# Candida albicans RPL12 (Large ribosomal subunit protein uL11)

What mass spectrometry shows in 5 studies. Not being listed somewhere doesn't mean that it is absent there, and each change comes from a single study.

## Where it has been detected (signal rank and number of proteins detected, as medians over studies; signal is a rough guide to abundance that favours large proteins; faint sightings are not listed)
- cultured cells | rank 87 of 3600 (3 studies, 7 to 110)
- bone marrow-derived macrophages (Mus musculus with Candida albicans) | rank 210 of 9300 (1 study)

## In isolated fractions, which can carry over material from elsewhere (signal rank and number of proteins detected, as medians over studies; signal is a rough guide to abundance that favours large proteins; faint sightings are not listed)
- cultured cells, mitochondria | rank 420 of 2000 (1 study)

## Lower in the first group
- Candida albicans SC5314 cells | Lee medium vs YNB minimal medium | 1.8× (n=4)